## Pseudomonas putida S-adenosylmethionine synthase (metK)

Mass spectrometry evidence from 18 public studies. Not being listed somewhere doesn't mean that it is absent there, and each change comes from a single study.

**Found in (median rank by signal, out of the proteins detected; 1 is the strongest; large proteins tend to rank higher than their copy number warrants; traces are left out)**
cultured cells  #120 of 2000 (17 studies, middle half 56 to 190)

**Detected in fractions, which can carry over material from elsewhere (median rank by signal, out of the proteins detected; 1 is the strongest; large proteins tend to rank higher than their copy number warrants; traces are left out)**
cultured cells, membranes  #100 of 2400 (1 study)

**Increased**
isoprenol vs no isoprenol — Pseudomonas putida KT2440 strain HGL0638 cultured in M9 glucose medium — 1.8-fold (n=3)
isoprenol vs no isoprenol — Pseudomonas putida KT2440 strain HGL0640 cultured in M9 glucose medium — 2-fold (n=3)
CRISPRi of PP_0812, PP_0815 vs control strain — Pseudomonas putida KT2440 isoprenol-producing CRISPRi strains — 2.6-fold (n=3)
CRISPRi PP_0812+PP_0813 vs control strain — Pseudomonas putida KT2440 CRISPRi strains engineered for isoprenol production — 1.6-fold (n=3)
CRISPRi PP_0814+PP_0815+PP_1506 vs control strain — Pseudomonas putida KT2440 CRISPRi strains engineered for isoprenol production — 1.8-fold (n=3)

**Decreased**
L-malate added to D-alanine vs D-alanine alone — engineered Pseudomonas putida KT2440 strain grown in M9 minimal medium — 1.9-fold (n=3)
evolved strain LSM1 vs parental strain JE3692, both in glucose minimal medium — cells of engineered Pseudomonas putida KT2440 strains — 5.3-fold (n=4)
evolved strain LSM1 vs parental strain JE3692, both in high sugar mixture medium — cells of engineered Pseudomonas putida KT2440 strains — 4.5-fold (n=4)
acetate vs glucose as sole carbon source — rhamnolipid-producing Pseudomonas putida JAG1 (KT2440 derivative) cells grown in M9 mineral medium — 1.6-fold (n=5)
gacA E197K and fabB L77P double mutant vs parental strain, both grown in 100 mM acetate — genome-reduced Pseudomonas putida KT2440 SEM1.4 cells grown on acetate minimal medium — 1.6-fold (n=4)